POLR2A DNA-directed RNA polymerase II subunit RPB1 in Bos taurus

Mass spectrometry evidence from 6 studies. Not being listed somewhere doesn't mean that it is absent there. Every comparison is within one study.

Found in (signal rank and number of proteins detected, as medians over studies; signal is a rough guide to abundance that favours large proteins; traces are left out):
* MDBK cells | no. 860 of 3100 (1 study)
* MDBK cells (Bos taurus with Caprine alphaherpesvirus 1) | no. 970 of 3100 (1 study)
* testis | no. 2200 of 4400 (1 study)
* arcuate nucleus | no. 2300 of 4300 (1 study)
* anterior pituitary | no. 2300 of 3800 (1 study)
* kidney | no. 2700 of 5200 (1 study)
* myoblasts | no. 3200 of 4800 (1 study)